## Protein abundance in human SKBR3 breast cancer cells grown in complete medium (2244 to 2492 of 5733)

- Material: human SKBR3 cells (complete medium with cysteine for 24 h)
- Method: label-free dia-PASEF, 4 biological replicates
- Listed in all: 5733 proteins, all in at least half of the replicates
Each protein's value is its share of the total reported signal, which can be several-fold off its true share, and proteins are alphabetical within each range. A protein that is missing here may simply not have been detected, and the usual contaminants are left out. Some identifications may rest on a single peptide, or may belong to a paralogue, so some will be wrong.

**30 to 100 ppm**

| gene | description |
| --- | --- |
| ABCE1 | ATP-binding cassette sub-family E member 1 |
| AFG3L2 | Mitochondrial inner membrane m-AAA protease component AFG3L2 |
| ANKLE2 | Ankyrin repeat and LEM domain-containing protein 2 |
| ANKS1A | Ankyrin repeat and SAM domain-containing protein 1A |
| ARHGAP35 | Rho GTPase-activating protein 35 |
| ARHGEF2 | Rho guanine nucleotide exchange factor 2 |
| ARMC1 | Armadillo repeat-containing protein 1 |
| ARPC2 | Actin-related protein 2/3 complex subunit 2 |
| ASPH | Aspartyl/asparaginyl beta-hydroxylase |
| ATF7IP | Activating transcription factor 7-interacting protein 1 |
| ATL3 | Atlastin-3 |
| ATP5PO | ATP synthase peripheral stalk subunit OSCP, mitochondrial |
| ATP6V1H | V-type proton ATPase subunit H |
| BCL9L | B-cell CLL/lymphoma 9-like protein |
| BIRC6 | Dual E2 ubiquitin-conjugating enzyme/E3 ubiquitin-protein ligase BIRC6 |
| BLVRA | Biliverdin reductase A |
| BPNT1 | 3'(2'),5'-bisphosphate nucleotidase 1 |
| BROX | BRO1 domain-containing protein BROX |
| BSDC1 | BSD domain-containing protein 1 |
| BUD13 | BUD13 homolog |
| C1orf198 | Uncharacterized protein C1orf198 |
| CALD1 | Caldesmon |
| CASC3 | Protein CASC3 |
| CBLL1 | E3 ubiquitin-protein ligase Hakai |
| CCDC22 | Coiled-coil domain-containing protein 22 |
| CCDC9 | Coiled-coil domain-containing protein 9 |
| CDC26 | Anaphase-promoting complex subunit CDC26 |
| CDK1 | Cyclin-dependent kinase 1 |
| CDK2AP1 | Cyclin-dependent kinase 2-associated protein 1 |
| CENPC | Centromere protein C |
| CEP131 | Centrosomal protein of 131 kDa |
| CHMP1A | Charged multivesicular body protein 1a |
| CHTOP | Chromatin target of PRMT1 protein |
| CNNM4 | Metal transporter CNNM4 |
| COPS4 | COP9 signalosome complex subunit 4 |
| COPS7A | COP9 signalosome complex subunit 7a |
| COX19 | Cytochrome c oxidase assembly protein COX19 |
| COX7C | Cytochrome c oxidase subunit 7C, mitochondrial |
| CSTF1 | Cleavage stimulation factor subunit 1 |
| CTDSPL2 | CTD small phosphatase-like protein 2 |
| CTNNBL1 | Beta-catenin-like protein 1 |
| CYB5R3 | NADH-cytochrome b5 reductase 3 |
| CYC1 | Cytochrome c1, heme protein, mitochondrial |
| DBR1 | Lariat debranching enzyme |
| DCTN6 | Dynactin subunit 6 |
| DERPC | Decreased expression in renal and prostate cancer protein |
| DHCR24 | Delta(24)-sterol reductase |
| DHFR | Dihydrofolate reductase |
| DHX36 | ATP-dependent DNA/RNA helicase DHX36 |
| DHX37 | Probable ATP-dependent RNA helicase DHX37 |
| DKC1 | H/ACA ribonucleoprotein complex subunit DKC1 |
| DNAJC21 | DnaJ homolog subfamily C member 21 |
| DOP1B | Protein DOP1B |
| EDC3 | Enhancer of mRNA-decapping protein 3 |
| EEF1E1 | Eukaryotic translation elongation factor 1 epsilon-1 |
| EEFSEC | Selenocysteine-specific elongation factor |
| EIF2A | Eukaryotic translation initiation factor 2A |
| EIF2B2 | Translation initiation factor eIF2B subunit beta |
| EIF3M | Eukaryotic translation initiation factor 3 subunit M |
| EIF4A2 | Eukaryotic initiation factor 4A-II |
| ENOPH1 | Enolase-phosphatase E1 |
| EXD2 | Exonuclease 3'-5' domain-containing protein 2 |
| EZH2 | Histone-lysine N-methyltransferase EZH2 |
| FAM177A1 | Protein FAM177A1 |
| FAM32A | Protein FAM32A |
| FHOD1 | FH1/FH2 domain-containing protein 1 |
| FIS1 | Mitochondrial fission 1 protein |
| FKBP15 | FK506-binding protein 15 |
| FNTA | Protein farnesyltransferase/geranylgeranyltransferase type-1 subunit alpha |
| FOXA1 | Hepatocyte nuclear factor 3-alpha |
| FSAF1 | 40S small subunit processome assembly factor 1 |
| GDI1 | Rab GDP dissociation inhibitor alpha |
| GEMIN6 | Gem-associated protein 6 |
| GGT1 | Glutathione hydrolase 1 proenzyme |
| GMEB1 | Glucocorticoid modulatory element-binding protein 1 |
| GMEB2 | Glucocorticoid modulatory element-binding protein 2 |
| GMNN | Geminin |
| GOPC | Golgi-associated PDZ and coiled-coil motif-containing protein |
| GSDMB | Gasdermin-B |
| GTF3C4 | General transcription factor 3C polypeptide 4 |
| H1-10 | Histone H1.10 |
| HAX1 | HCLS1-associated protein X-1 |
| HDDC3 | Guanosine-3',5'-bis(diphosphate) 3'-pyrophosphohydrolase MESH1 |
| HMBS | Porphobilinogen deaminase |
| HMOX2 | Heme oxygenase 2 |
| HPCAL1 | Hippocalcin-like protein 1 |
| HS1BP3 | HCLS1-binding protein 3 |
| IDE | Insulin-degrading enzyme |
| IFT27 | Intraflagellar transport protein 27 homolog |
| IPO4 | Importin-4 |
| KIF11 | Kinesin-like protein KIF11 |
| KIF16B | Kinesin-like protein KIF16B |
| KIF1B | Kinesin-like protein KIF1B |
| KIF22 | Kinesin-like protein KIF22 |
| KLC3 | Kinesin light chain 3 |
| LAMTOR4 | Ragulator complex protein LAMTOR4 |
| LSM1 | U6 snRNA-associated Sm-like protein LSm1 |
| MAFK | Transcription factor MafK |
| MAP1S | Microtubule-associated protein 1S |
| MAPK3 | Mitogen-activated protein kinase 3 |
| MAX | Protein max |
| MCM2 | DNA replication licensing factor MCM2 |
| MEF2D | Myocyte-specific enhancer factor 2D |
| METTL2B | tRNA N(3)-cytidine methyltransferase METTL2B |
| MLEC | Malectin |
| MLH1 | DNA mismatch repair protein Mlh1 |
| MORF4L2 | Mortality factor 4-like protein 2 |
| MPI | Mannose-6-phosphate isomerase |
| MRGBP | MRG/MORF4L-binding protein |
| MRPL41 | Large ribosomal subunit protein mL41 |
| MRPS16 | Small ribosomal subunit protein bS16m |
| MRPS5 | Small ribosomal subunit protein uS5m |
| MSH6 | DNA mismatch repair protein Msh6 |
| MVB12A | Multivesicular body subunit 12A |
| MYO6 | Unconventional myosin-VI |
| MYSM1 | Deubiquitinase MYSM1 |
| MZT1 | Mitotic-spindle organizing protein 1 |
| NACA4P | Putative nascent polypeptide-associated complex subunit alpha-like protein |
| NBPF19 | NBPF family member NBPF19 |
| NCK1 | SH2/SH3 adapter protein NCK1 |
| NCK2 | Cytoplasmic protein NCK2 |
| NDUFAF3 | NADH dehydrogenase [ubiquinone] 1 alpha subcomplex assembly factor 3 |
| NDUFAF4 | NADH dehydrogenase [ubiquinone] 1 alpha subcomplex assembly factor 4 |
| NDUFB11 | NADH dehydrogenase [ubiquinone] 1 beta subcomplex subunit 11, mitochondrial |
| NDUFB9 | NADH dehydrogenase [ubiquinone] 1 beta subcomplex subunit 9 |
| NEB | Nebulin |
| NEK9 | Serine/threonine-protein kinase Nek9 |
| NFIA | Nuclear factor 1 A-type |
| NMT1 | Glycylpeptide N-tetradecanoyltransferase 1 |
| NRAS | GTPase NRas |
| NRF1 | Nuclear respiratory factor 1 |
| NSA2 | Ribosome biogenesis protein NSA2 homolog |
| OCRL | Inositol polyphosphate 5-phosphatase OCRL |
| PACSIN3 | Protein kinase C and casein kinase substrate in neurons protein 3 |
| PARN | Poly(A)-specific ribonuclease PARN |
| PBK | Lymphokine-activated killer T-cell-originated protein kinase |
| PCM1 | Pericentriolar material 1 protein |
| PCYT2 | Ethanolamine-phosphate cytidylyltransferase |
| PDCD11 | Protein RRP5 homolog |
| PDCL3 | Phosducin-like protein 3 |
| PELP1 | Proline-, glutamic acid- and leucine-rich protein 1 |
| PFAS | Phosphoribosylformylglycinamidine synthase |
| PHAX | Phosphorylated adapter RNA export protein |
| PIK3R2 | Phosphatidylinositol 3-kinase regulatory subunit beta |
| PKN2 | Serine/threonine-protein kinase N2 |
| PLPBP | Pyridoxal phosphate homeostasis protein |
| PLRG1 | Pleiotropic regulator 1 |
| PML | Protein PML |
| POLR2D | DNA-directed RNA polymerase II subunit RPB4 |
| POLR2K | DNA-directed RNA polymerases I, II, and III subunit RPABC4 |
| POLR2M | DNA-directed RNA polymerase II subunit GRINL1A |
| POLR3G | DNA-directed RNA polymerase III subunit RPC7 |
| POU2F1 | POU domain, class 2, transcription factor 1 |
| PPAN | Suppressor of SWI4 1 homolog |
| PPFIBP2 | Liprin-beta-2 |
| PPP1R10 | Serine/threonine-protein phosphatase 1 regulatory subunit 10 |
| PPP1R7 | Protein phosphatase 1 regulatory subunit 7 |
| PPP1R9B | Neurabin-2 |
| PPP2R5D | Serine/threonine-protein phosphatase 2A 56 kDa regulatory subunit delta isoform |
| PPP6R2 | Serine/threonine-protein phosphatase 6 regulatory subunit 2 |
| PRMT5 | Protein arginine N-methyltransferase 5 |
| PSMC5 | 26S proteasome regulatory subunit 8 |
| PSMD6 | 26S proteasome non-ATPase regulatory subunit 6 |
| PTPA | Serine/threonine-protein phosphatase 2A activator |
| RAB18 | Ras-related protein Rab-18 |
| RAB21 | Ras-related protein Rab-21 |
| RAMAC | RNA guanine-N7 methyltransferase activating subunit |
| RAPH1 | Ras-associated and pleckstrin homology domains-containing protein 1 |
| RB1 | Retinoblastoma-associated protein |
| RBBP9 | Serine hydrolase RBBP9 |
| RBM19 | Probable RNA-binding protein 19 |
| RBM33 | RNA-binding protein 33 |
| RBMS2 | RNA-binding motif, single-stranded-interacting protein 2 |
| REPS1 | RalBP1-associated Eps domain-containing protein 1 |
| RIOX1 | Ribosomal oxygenase 1 |
| RIPK3 | Receptor-interacting serine/threonine-protein kinase 3 |
| RMI2 | RecQ-mediated genome instability protein 2 |
| RPA1 | Replication protein A 70 kDa DNA-binding subunit |
| RRM1 | Ribonucleoside-diphosphate reductase large subunit |
| RRP8 | Ribosomal RNA-processing protein 8 |
| RTKN | Rhotekin |
| RUFY1 | RUN and FYVE domain-containing protein 1 |
| RUFY2 | RUN and FYVE domain-containing protein 2 |
| S100A3 | Protein S100-A3 |
| SAMD1 | Sterile alpha motif domain-containing protein 1 |
| SASH1 | SAM and SH3 domain-containing protein 1 |
| SCARB2 | Lysosome membrane protein 2 |
| SEC24B | Protein transport protein Sec24B |
| SECISBP2L | Selenocysteine insertion sequence-binding protein 2-like |
| SELENOF | Selenoprotein F |
| SF3B3 | Splicing factor 3B subunit 3 |
| SH3BGRL | Adapter SH3BGRL |
| SIN3A | Paired amphipathic helix protein Sin3a |
| SLC25A10 | Mitochondrial dicarboxylate carrier |
| SLU7 | Pre-mRNA-splicing factor SLU7 |
| SMAD2 | Mothers against decapentaplegic homolog 2 |
| SNAP23 | Synaptosomal-associated protein 23 |
| SNRPD1 | Small nuclear ribonucleoprotein Sm D1 |
| SP1 | Transcription factor Sp1 |
| SPCS1 | Signal peptidase complex subunit 1 |
| STAMBP | STAM-binding protein |
| STAT1 | Signal transducer and activator of transcription 1-alpha/beta |
| SUPT16H | FACT complex subunit SPT16 |
| SZRD1 | SUZ RNA-binding domain-containing |
| TAB2 | TGF-beta-activated kinase 1 and MAP3K7-binding protein 2 |
| TAX1BP1 | Tax1-binding protein 1 |
| TDRD1 | Tudor domain-containing protein 1 |
| TFIP11 | Tuftelin-interacting protein 11 |
| THTPA | Thiamine-triphosphatase |
| TIMM50 | Mitochondrial import inner membrane translocase subunit TIM50 |
| TLE3 | Transducin-like enhancer protein 3 |
| TMEM230 | Transmembrane protein 230 |
| TMEM87A | Transmembrane protein 87A |
| TNIP1 | TNFAIP3-interacting protein 1 |
| TOMM40 | Mitochondrial import receptor subunit TOM40 homolog |
| TRAFD1 | TRAF-type zinc finger domain-containing protein 1 |
| TRIAP1 | TP53-regulated inhibitor of apoptosis 1 |
| TRIM16 | Tripartite motif-containing protein 16 |
| TRIM33 | E3 ubiquitin-protein ligase TRIM33 |
| TRIM47 | E3 ubiquitin-protein ligase TRIM47 |
| TRIOBP | TRIO and F-actin-binding protein |
| TRMT10C | tRNA methyltransferase 10 homolog C |
| TRMT1L | tRNA (guanine(27)-N(2))-dimethyltransferase |
| TSN | Translin |
| TUBGCP2 | Gamma-tubulin complex component 2 |
| TUSC2 | Tumor suppressor candidate 2 |
| TWF1 | Twinfilin-1 |
| UAP1L1 | UDP-N-acetylhexosamine pyrophosphorylase-like protein 1 |
| UBQLN2 | Ubiquilin-2 |
| UGDH | UDP-glucose 6-dehydrogenase |
| UMAD1 | UBAP1-MVB12-associated (UMA)-domain containing protein 1 |
| UQCRC2 | Cytochrome b-c1 complex subunit 2, mitochondrial |
| USF1 | Upstream stimulatory factor 1 |
| USP16 | Ubiquitin carboxyl-terminal hydrolase 16 |
| USP7 | Ubiquitin carboxyl-terminal hydrolase 7 |
| UTP3 | Something about silencing protein 10 |
| VPS72 | Vacuolar protein sorting-associated protein 72 homolog |
| WASH6P | WAS protein family homolog 6 |
| WIPI1 | WD repeat domain phosphoinositide-interacting protein 1 |
| WIPI2 | WD repeat domain phosphoinositide-interacting protein 2 |
| XRN1 | 5'-3' exoribonuclease 1 |
| YIPF3 | Protein YIPF3 |
| YTHDC1 | YTH domain-containing protein 1 |
| ZC3H13 | Zinc finger CCCH domain-containing protein 13 |
| ZFAND5 | AN1-type zinc finger protein 5 |
| ZFPL1 | Zinc finger protein-like 1 |
| ZNF629 | Zinc finger protein 629 |
| ZNF787 | Zinc finger protein 787 |
| ZNF800 | Zinc finger protein 800 |